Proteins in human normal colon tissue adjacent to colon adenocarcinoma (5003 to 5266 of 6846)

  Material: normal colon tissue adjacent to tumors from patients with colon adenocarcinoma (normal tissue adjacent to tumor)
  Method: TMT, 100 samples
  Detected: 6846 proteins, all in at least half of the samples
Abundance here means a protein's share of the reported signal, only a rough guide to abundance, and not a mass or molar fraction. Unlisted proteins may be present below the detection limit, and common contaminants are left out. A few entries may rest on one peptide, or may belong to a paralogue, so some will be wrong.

| gene name | protein | amount (ppm) | detected in |
| --- | --- | --- | --- |
| ELP2 | Elongator complex protein 2 | 10 | 100/100 |
| ZC3HC1 | Zinc finger C3HC-type protein 1 | 10 | 100/100 |
| PPP1R13L | RelA-associated inhibitor | 10 | 100/100 |
| PGLYRP1 | Peptidoglycan recognition protein 1 | 10 | 88/100 |
| TPRN | Taperin | 10 | 100/100 |
| TUT7 | Terminal uridylyltransferase 7 | 10 | 100/100 |
| RASSF2 | Ras association domain-containing protein 2 | 10 | 100/100 |
| COMMD3 | COMM domain-containing protein 3 | 10 | 100/100 |
| EHD3 | EH domain-containing protein 3 | 10 | 100/100 |
| TXNL4A | Thioredoxin-like protein 4A | 10 | 100/100 |
| ATP6AP2 | Renin receptor | 10 | 100/100 |
| COQ8B | Atypical kinase COQ8B, mitochondrial | 10 | 95/100 |
| GBP4 | Guanylate-binding protein 4 | 10 | 100/100 |
| MARS2 | Methionine--tRNA ligase, mitochondrial | 10 | 93/100 |
| LOXL1 | Lysyl oxidase homolog 1 | 10 | 96/100 |
| RAB2B | Ras-related protein Rab-2B | 10 | 95/100 |
| EIF3C | Eukaryotic translation initiation factor 3 subunit C | 10 | 74/100 |
| POLR1B | DNA-directed RNA polymerase I subunit RPA2 | 10 | 93/100 |
| IDI1 | Isopentenyl-diphosphate Delta-isomerase 1 | 10 | 100/100 |
| VPS37A | Vacuolar protein sorting-associated protein 37A | 10 | 100/100 |
| AKTIP | AKT-interacting protein | 10 | 68/100 |
| GLCE | D-glucuronyl C5-epimerase | 10 | 100/100 |
| EMC3 | ER membrane protein complex subunit 3 | 10 | 100/100 |
| XRCC4 | DNA repair protein XRCC4 | 10 | 100/100 |
| ARHGEF40 | Rho guanine nucleotide exchange factor 40 | 10 | 84/100 |
| YJU2 | Splicing factor YJU2 | 10 | 94/100 |
| D2HGDH | D-2-hydroxyglutarate dehydrogenase, mitochondrial | 10 | 100/100 |
| PNISR | Arginine/serine-rich protein PNISR | 10 | 93/100 |
| RTKN | Rhotekin | 10 | 100/100 |
| TTC4 | Tetratricopeptide repeat protein 4 | 10 | 94/100 |
| KHNYN | Protein KHNYN | 10 | 94/100 |
| CMPK2 | UMP-CMP kinase 2, mitochondrial | 10 | 100/100 |
| EXOG | Nuclease EXOG, mitochondrial | 10 | 97/100 |
| BET1L | BET1-like protein | 10 | 100/100 |
| GBP5 | Guanylate-binding protein 5 | 10 | 100/100 |
| TMEM179B | Transmembrane protein 179B | 10 | 86/100 |
| PEX3 | Peroxisomal biogenesis factor 3 | 10 | 100/100 |
| SLC17A5 | Sialin | 10 | 95/100 |
| TANC1 | Protein TANC1 | 10 | 95/100 |
| RNF170 | E3 ubiquitin-protein ligase RNF170 | 10 | 100/100 |
| ELP4 | Elongator complex protein 4 | 10 | 96/100 |
| ANAPC1 | Anaphase-promoting complex subunit 1 | 10 | 99/100 |
| POLR1G | DNA-directed RNA polymerase I subunit RPA34 | 10 | 100/100 |
| ALDH3B1 | Aldehyde dehydrogenase family 3 member B1 | 10 | 64/100 |
| GAL3ST2 | Galactose-3-O-sulfotransferase 2 | 10 | 100/100 |
| CLDN7 | Claudin-7 | 10 | 87/100 |
| MT-ND1 | NADH-ubiquinone oxidoreductase chain 1 | 10 | 95/100 |
| CCL21 | C-C motif chemokine 21 | 10 | 100/100 |
| JCAD | Junctional cadherin 5-associated protein | 10 | 95/100 |
| ENSG00000186184 |  | 10 | 100/100 |
| AHSP | Alpha-hemoglobin-stabilizing protein | 10 | 93/100 |
| GTF2A2 | Transcription initiation factor IIA subunit 2 | 10 | 87/100 |
| IMP4 | U3 small nucleolar ribonucleoprotein protein IMP4 | 9.9 | 87/100 |
| NFYB | Nuclear transcription factor Y subunit beta | 9.9 | 93/100 |
| PPIL2 | RING-type E3 ubiquitin-protein ligase PPIL2 | 9.9 | 100/100 |
| PALS2 | Protein PALS2 | 9.9 | 91/100 |
| PDK2 | [Pyruvate dehydrogenase (acetyl-transferring)] kinase isozyme 2, mitochondrial | 9.9 | 94/100 |
| HDDC2 | 5'-deoxynucleotidase HDDC2 | 9.9 | 89/100 |
| TMEM209 | Transmembrane protein 209 | 9.9 | 100/100 |
| MAP3K7 | Mitogen-activated protein kinase kinase kinase 7 | 9.8 | 100/100 |
| ERAL1 | GTPase Era, mitochondrial | 9.8 | 93/100 |
| GSN | Gelsolin | 9.8 | 100/100 |
| FPGT | Fucose-1-phosphate guanylyltransferase | 9.8 | 100/100 |
| DEFA4 | Defensin alpha 4 | 9.8 | 95/100 |
| TAGLN3 | Transgelin-3 | 9.8 | 90/100 |
| CLIC6 | Chloride intracellular channel protein 6 | 9.8 | 93/100 |
| PNPLA8 | Calcium-independent phospholipase A2-gamma | 9.8 | 91/100 |
| PRMT3 | Protein arginine N-methyltransferase 3 | 9.8 | 100/100 |
| KHDRBS3 | KH domain-containing, RNA-binding, signal transduction-associated protein 3 | 9.8 | 100/100 |
| NDUFAF7 | Protein arginine methyltransferase NDUFAF7, mitochondrial | 9.8 | 100/100 |
| TUBB1 | Tubulin beta-1 chain | 9.8 | 92/100 |
| CDS1 | Phosphatidate cytidylyltransferase 1 | 9.7 | 100/100 |
| DMAP1 | DNA methyltransferase 1-associated protein 1 | 9.7 | 100/100 |
| NRM | Nurim | 9.7 | 93/100 |
| NFKBIB | NF-kappa-B inhibitor beta | 9.7 | 100/100 |
| BRD3 | Bromodomain-containing protein 3 | 9.7 | 88/100 |
| MAPKAPK3 | MAP kinase-activated protein kinase 3 | 9.7 | 95/100 |
| C9orf78 | Splicing factor C9orf78 | 9.7 | 90/100 |
| ISCA2 | Iron-sulfur cluster assembly 2 homolog, mitochondrial | 9.7 | 83/100 |
| PHLDB2 | Pleckstrin homology-like domain family B member 2 | 9.7 | 100/100 |
| ENSG00000164172 |  | 9.7 | 100/100 |
| RBPJ | Recombining binding protein suppressor of hairless | 9.7 | 100/100 |
| SNX7 | Sorting nexin-7 | 9.7 | 100/100 |
| TRAPPC1 | Trafficking protein particle complex subunit 1 | 9.7 | 89/100 |
| NSMCE3 | Non-structural maintenance of chromosomes element 3 homolog | 9.7 | 100/100 |
| RNASEH2C | Ribonuclease H2 subunit C | 9.6 | 100/100 |
| XPNPEP3 | Xaa-Pro aminopeptidase 3 | 9.6 | 100/100 |
| FAAH | Fatty-acid amide hydrolase 1 | 9.6 | 100/100 |
| FKBP7 | Peptidyl-prolyl cis-trans isomerase FKBP7 | 9.6 | 95/100 |
| WDR75 | WD repeat-containing protein 75 | 9.6 | 100/100 |
| TRAPPC12 | Trafficking protein particle complex subunit 12 | 9.6 | 95/100 |
| HIF1AN | Hypoxia-inducible factor 1-alpha inhibitor | 9.6 | 88/100 |
| INTS4 | Integrator complex subunit 4 | 9.6 | 100/100 |
| CDK2 | Cyclin-dependent kinase 2 | 9.6 | 100/100 |
| PIGU | GPI-anchor transamidase component PIGU | 9.6 | 100/100 |
| VIRMA | Protein virilizer homolog | 9.6 | 100/100 |
| C8orf33 | UPF0488 protein C8orf33 | 9.6 | 83/100 |
| TDRD7 | Tudor domain-containing protein 7 | 9.6 | 100/100 |
| CNRIP1 | CB1 cannabinoid receptor-interacting protein 1 | 9.6 | 92/100 |
| PTPRA | Receptor-type tyrosine-protein phosphatase alpha | 9.6 | 100/100 |
| TASOR | Protein TASOR | 9.6 | 82/100 |
| MAK16 | Protein MAK16 homolog | 9.5 | 100/100 |
| ARSD | Arylsulfatase D | 9.5 | 69/100 |
| CAMSAP3 | Calmodulin-regulated spectrin-associated protein 3 | 9.5 | 100/100 |
| YIPF6 | Protein YIPF6 | 9.5 | 100/100 |
| ZNF148 | Zinc finger protein 148 | 9.5 | 93/100 |
| ADAM17 | Disintegrin and metalloproteinase domain-containing protein 17 | 9.5 | 93/100 |
| GOLGA1 | Golgin subfamily A member 1 | 9.5 | 95/100 |
| FAHD2A | Oxaloacetate tautomerase FAHD2A, mitochondrial | 9.5 | 92/100 |
| RBSN | Rabenosyn-5 | 9.5 | 100/100 |
| ITM2B | Integral membrane protein 2B | 9.5 | 100/100 |
| REL | Proto-oncogene c-Rel | 9.5 | 100/100 |
| COIL | Coilin | 9.5 | 100/100 |
| MICAL2 | [F-actin]-monooxygenase MICAL2 | 9.5 | 90/100 |
| SMIM12 | Small integral membrane protein 12 | 9.5 | 100/100 |
| MORC3 | MORC family CW-type zinc finger protein 3 | 9.5 | 95/100 |
| WDR46 | WD repeat-containing protein 46 | 9.5 | 100/100 |
| HLA-F | HLA class I histocompatibility antigen, alpha chain F | 9.5 | 100/100 |
| SPINT2 | Kunitz-type protease inhibitor 2 | 9.4 | 89/100 |
| RRP7A | Ribosomal RNA-processing protein 7 homolog A | 9.4 | 93/100 |
| SMG1 | Serine/threonine-protein kinase SMG1 | 9.4 | 93/100 |
| ENSG00000259490 |  | 9.4 | 90/100 |
| TIMM17A | Mitochondrial import inner membrane translocase subunit Tim17-A | 9.4 | 100/100 |
| KDM2A | Lysine-specific demethylase 2A | 9.4 | 95/100 |
| AATF | Protein AATF | 9.4 | 100/100 |
| NECTIN1 | Nectin-1 | 9.4 | 87/100 |
| YTHDC2 | 3'-5' RNA helicase YTHDC2 | 9.4 | 83/100 |
| TTC27 | Tetratricopeptide repeat protein 27 | 9.4 | 95/100 |
| SLC33A1 | Acetyl-coenzyme A transporter 1 | 9.4 | 100/100 |
| LYRM2 | LYR motif-containing protein 2 | 9.4 | 100/100 |
| APLP2 | Amyloid beta precursor like protein 2 | 9.4 | 100/100 |
| USE1 | Vesicle transport protein USE1 | 9.4 | 84/100 |
| TMC5 | Transmembrane channel-like protein 5 | 9.3 | 64/100 |
| PIP5K1C | Phosphatidylinositol 4-phosphate 5-kinase type-1 gamma | 9.3 | 100/100 |
| DEF6 | Differentially expressed in FDCP 6 homolog | 9.3 | 100/100 |
| ZNF687 | Zinc finger protein 687 | 9.3 | 88/100 |
| C17orf58 | UPF0450 protein C17orf58 | 9.3 | 98/100 |
| CYRIA | CYFIP-related Rac1 interactor A | 9.3 | 95/100 |
| KLC2 | Kinesin light chain 2 | 9.3 | 100/100 |
| TMEM68 | DGAT1/2-independent enzyme synthesizing storage lipids | 9.3 | 89/100 |
| SRBD1 | S1 RNA-binding domain-containing protein 1 | 9.2 | 100/100 |
| CDK12 | Cyclin-dependent kinase 12 | 9.2 | 100/100 |
| LARP4 | La-related protein 4 | 9.2 | 100/100 |
| ZMYM2 | Zinc finger MYM-type protein 2 | 9.2 | 100/100 |
| RAP1GAP | Rap1 GTPase-activating protein 1 | 9.2 | 66/100 |
| IGLV2-14 | Immunoglobulin lambda variable 2-14 | 9.2 | 87/100 |
| TNFAIP8L3 | Tumor necrosis factor alpha-induced protein 8-like protein 3 | 9.2 | 98/100 |
| TRIM4 | E3 ubiquitin-protein ligase TRIM4 | 9.2 | 100/100 |
| LEO1 | RNA polymerase-associated protein LEO1 | 9.1 | 93/100 |
| QRSL1 | Glutamyl-tRNA(Gln) amidotransferase subunit A, mitochondrial | 9.1 | 100/100 |
| YIPF3 | Protein YIPF3 | 9.1 | 100/100 |
| NSRP1 | Nuclear speckle splicing regulatory protein 1 | 9.1 | 88/100 |
| ITFG1 | T-cell immunomodulatory protein | 9.1 | 87/100 |
| PTGR2 | Prostaglandin reductase 2 | 9.1 | 81/100 |
| GTF2E1 | General transcription factor IIE subunit 1 | 9.1 | 100/100 |
| DHX8 | ATP-dependent RNA helicase DHX8 | 9.1 | 88/100 |
| GPATCH8 | G patch domain-containing protein 8 | 9.1 | 94/100 |
| TNRC6B | Trinucleotide repeat-containing gene 6B protein | 9.1 | 100/100 |
| UBAC2 | Ubiquitin-associated domain-containing protein 2 | 9.1 | 97/100 |
| CSTF2T | Cleavage stimulation factor subunit 2 tau variant | 9.1 | 85/100 |
| PSEN1 | Presenilin-1 | 9 | 93/100 |
| KANK1 | KN motif and ankyrin repeat domain-containing protein 1 | 9 | 85/100 |
| SYN2 | Synapsin-2 | 9 | 97/100 |
| UNC93B1 | Protein unc-93 homolog B1 | 9 | 97/100 |
| B3GLCT | Beta-1,3-glucosyltransferase | 9 | 100/100 |
| DNAJC17 | DnaJ homolog subfamily C member 17 | 9 | 100/100 |
| LYRM7 | Complex III assembly factor LYRM7 | 9 | 84/100 |
| TIMM22 | Mitochondrial import inner membrane translocase subunit Tim22 | 9 | 100/100 |
| TFB2M | Dimethyladenosine transferase 2, mitochondrial | 9 | 100/100 |
| CDK4 | Cyclin-dependent kinase 4 | 9 | 93/100 |
| SMIM22 | Small integral membrane protein 22 | 9 | 100/100 |
| BAK1 | Bcl-2 homologous antagonist/killer | 9 | 80/100 |
| HKDC1 | Hexokinase HKDC1 | 9 | 100/100 |
| KRT7 | Keratin, type II cytoskeletal 7 | 9 | 79/100 |
| RCL1 | RNA 3'-terminal phosphate cyclase-like protein | 9 | 100/100 |
| C6orf47 | Uncharacterized protein C6orf47 | 9 | 94/100 |
| SLC26A6 | Solute carrier family 26 member 6 | 8.9 | 86/100 |
| MTR | Methionine synthase | 8.9 | 91/100 |
| COL4A6 | Collagen alpha-6(IV) chain | 8.9 | 75/100 |
| SYF2 | Pre-mRNA-splicing factor SYF2 | 8.9 | 100/100 |
| RHPN2 | Rhophilin-2 | 8.9 | 100/100 |
| KIF1B | Kinesin-like protein KIF1B | 8.9 | 90/100 |
| EHMT1 | Histone-lysine N-methyltransferase EHMT1 | 8.9 | 96/100 |
| PIH1D1 | PIH1 domain-containing protein 1 | 8.9 | 100/100 |
| GIMAP8 | GTPase IMAP family member 8 | 8.9 | 100/100 |
| POLR3A | DNA-directed RNA polymerase III subunit RPC1 | 8.9 | 100/100 |
| INTS6 | Integrator complex subunit 6 | 8.9 | 84/100 |
| RBM5 | RNA-binding protein 5 | 8.9 | 100/100 |
| ATP1B2 | Sodium/potassium-transporting ATPase subunit beta-2 | 8.8 | 52/100 |
| GYPC | Glycophorin-C | 8.8 | 88/100 |
| SPPL2A | Signal peptide peptidase-like 2A | 8.8 | 84/100 |
| QPCTL | Glutaminyl-peptide cyclotransferase-like protein | 8.8 | 100/100 |
| GTF2A1 | Transcription initiation factor IIA subunit 1 | 8.8 | 91/100 |
| IRS2 | Insulin receptor substrate 2 | 8.8 | 88/100 |
| MGME1 | Mitochondrial genome maintenance exonuclease 1 | 8.8 | 82/100 |
| IMPACT | Protein IMPACT | 8.8 | 88/100 |
| PLSCR4 | Phospholipid scramblase 4 | 8.8 | 93/100 |
| SLC4A7 | Sodium bicarbonate cotransporter 3 | 8.8 | 100/100 |
| CEP170 | Centrosomal protein of 170 kDa | 8.8 | 100/100 |
| SRPX2 | Sushi repeat-containing protein SRPX2 | 8.8 | 87/100 |
| TRMT1L | tRNA (guanine(27)-N(2))-dimethyltransferase | 8.8 | 100/100 |
| NUDT4 | Diphosphoinositol polyphosphate phosphohydrolase 2 | 8.8 | 96/100 |
| EIF2AK4 | eIF-2-alpha kinase GCN2 | 8.8 | 71/100 |
| P3H3 | Prolyl 3-hydroxylase 3 | 8.8 | 100/100 |
| VPS13A | Intermembrane lipid transfer protein VPS13A | 8.8 | 95/100 |
| UQCC3 | Ubiquinol-cytochrome-c reductase complex assembly factor 3 | 8.8 | 100/100 |
| RASAL3 | RAS protein activator like-3 | 8.7 | 100/100 |
| TBCEL | Tubulin-specific chaperone cofactor E-like protein | 8.7 | 96/100 |
| NCOR2 | Nuclear receptor corepressor 2 | 8.7 | 100/100 |
| DNAJC21 | DnaJ homolog subfamily C member 21 | 8.7 | 87/100 |
| ECHDC3 | Enoyl-CoA hydratase domain-containing protein 3, mitochondrial | 8.7 | 91/100 |
| ITGA2B | Integrin alpha-IIb | 8.7 | 89/100 |
| GNL2 | Nucleolar GTP-binding protein 2 | 8.7 | 100/100 |
| KRTCAP3 | Keratinocyte-associated protein 3 | 8.7 | 100/100 |
| MRPL2 | Large ribosomal subunit protein uL2m | 8.7 | 100/100 |
| FASTKD2 | FAST kinase domain-containing protein 2, mitochondrial | 8.7 | 100/100 |
| WDR81 | WD repeat-containing protein 81 | 8.7 | 100/100 |
| FES | Tyrosine-protein kinase Fes/Fps | 8.7 | 90/100 |
| SFRP4 | Secreted frizzled-related protein 4 | 8.6 | 93/100 |
| KLK1 | Kallikrein-1 | 8.6 | 86/100 |
| PEX1 | Peroxisomal ATPase PEX1 | 8.6 | 100/100 |
| NDUFAF1 | Complex I intermediate-associated protein 30, mitochondrial | 8.6 | 84/100 |
| PPFIBP2 | Liprin-beta-2 | 8.6 | 93/100 |
| TRMT5 | tRNA (guanine(37)-N(1))-methyltransferase | 8.6 | 100/100 |
| TANK | TRAF family member-associated NF-kappa-B activator | 8.6 | 82/100 |
| ETV6 | Transcription factor ETV6 | 8.5 | 95/100 |
| MANBAL | Protein MANBAL | 8.5 | 91/100 |
| CSNK1D | Casein kinase I isoform delta | 8.5 | 84/100 |
| TPD52L1 | Tumor protein D53 | 8.5 | 100/100 |
| SH2D4A | SH2 domain-containing protein 4A | 8.5 | 100/100 |
| DDA1 | DET1- and DDB1-associated protein 1 | 8.5 | 80/100 |
| NCKIPSD | NCK-interacting protein with SH3 domain | 8.5 | 100/100 |
| IPO8 | Importin-8 | 8.5 | 100/100 |
| LRATD1 | Protein LRATD1 | 8.5 | 94/100 |
| VAMP5 | Vesicle-associated membrane protein 5 | 8.5 | 83/100 |
| METTL16 | RNA N(6)-adenosine-methyltransferase METTL16 | 8.5 | 85/100 |
| TMEM41B | Transmembrane protein 41B | 8.5 | 70/100 |
| ABCB8 | Mitochondrial potassium channel ATP-binding subunit | 8.4 | 88/100 |
| ITLN2 | Intelectin-2 | 8.4 | 80/100 |
| BLOC1S2 | Biogenesis of lysosome-related organelles complex 1 subunit 2 | 8.4 | 88/100 |
| RAB5IF | GEL complex subunit OPTI | 8.4 | 90/100 |
| CXCL14 | C-X-C motif chemokine 14 | 8.4 | 88/100 |
| HCK | Tyrosine-protein kinase HCK | 8.4 | 100/100 |
| GALNT6 | Polypeptide N-acetylgalactosaminyltransferase 6 | 8.4 | 100/100 |
| URM1 | Ubiquitin-related modifier 1 | 8.4 | 93/100 |
| VSIG4 | V-set and immunoglobulin domain-containing protein 4 | 8.4 | 100/100 |
| KIAA1143 | Uncharacterized protein KIAA1143 | 8.4 | 100/100 |
| FCN1 | Ficolin-1 | 8.4 | 100/100 |
| RBM33 | RNA-binding protein 33 | 8.4 | 93/100 |
| HACL1 | 2-hydroxyacyl-CoA lyase 1 | 8.4 | 88/100 |
| RBM19 | Probable RNA-binding protein 19 | 8.4 | 100/100 |
| ASF1A | Histone chaperone ASF1A | 8.4 | 100/100 |
| TOP3B | DNA topoisomerase 3-beta-1 | 8.4 | 87/100 |
| EVI2B | Protein EVI2B | 8.4 | 87/100 |
| KIF3B | Kinesin-like protein KIF3B | 8.4 | 94/100 |
| EPHB4 | Ephrin type-B receptor 4 | 8.4 | 100/100 |
| EP300 | Histone acetyltransferase p300 | 8.4 | 85/100 |
| AP1S2 | AP-1 complex subunit sigma-2 | 8.3 | 94/100 |
| UBE2A | Ubiquitin-conjugating enzyme E2 A | 8.3 | 93/100 |
| NR2C2AP | Nuclear receptor 2C2-associated protein | 8.3 | 100/100 |
| AFG1L | AFG1-like ATPase | 8.3 | 88/100 |
| ATP8A1 | Phospholipid-transporting ATPase IA | 8.3 | 89/100 |
| GGA3 | ADP-ribosylation factor-binding protein GGA3 | 8.3 | 82/100 |
| CPS1 | Carbamoyl-phosphate synthase [ammonia], mitochondrial | 8.3 | 100/100 |